## Arabidopsis thaliana RECA DNA repair protein recA homolog 1, chloroplastic

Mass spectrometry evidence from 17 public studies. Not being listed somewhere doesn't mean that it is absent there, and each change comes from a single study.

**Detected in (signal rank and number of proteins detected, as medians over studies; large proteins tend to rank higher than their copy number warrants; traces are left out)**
- shoot; no. 2100 of 5300 (2 studies, 1100 to 3100)
- seedling; no. 2300 of 5400 (6 studies, 1800 to 4100)
- mature pollen; no. 2000 of 3700 (1 study)
- cell suspension culture; no. 3100 of 4800 (1 study)
- whole plant; no. 4300 of 7600 (2 studies, 2800 to 5900)

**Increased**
- gun1-101 clpc1 double mutant (20 days) vs wild type (11 days) — seedlings of Arabidopsis thaliana Col-0 — quantified only in gun1 clpc1 double (n=3)

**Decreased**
- pNHP2 line vs wild type — leaves of 28-day-old Arabidopsis thaliana plants — 1.6-fold (n=3)
- Cvi-0 vs Col-0, imbibed seeds, polysomal fraction — seeds of Arabidopsis thaliana accession Cvi-0 vs seeds of Arabidopsis thaliana accession Col-0 — 2.4-fold (n=3)
- 150 mM NaCl for 2 days vs untreated, in Col-0 — seedlings of Arabidopsis thaliana Col-0 — 2.1-fold (n=3)
- nitrogen starvation vs control with nitrogen, in atg8 nine-gene mutant — Arabidopsis thaliana plants — quantified only in atg8 control (n=4)

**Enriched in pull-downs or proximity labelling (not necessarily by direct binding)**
- YFP-PAD4 pull-down vs YFP alone — GFP-trap pull-downs from rosette leaves of Arabidopsis thaliana 6 h after Pf0-1 avrRps4 infiltration — 2.6-fold (n=4)
- 5PCP-InsP5 bead pull-down vs control beads — shoots of 3-week-old Arabidopsis thaliana seedlings — quantified only in InsP7 analog beads (n=2)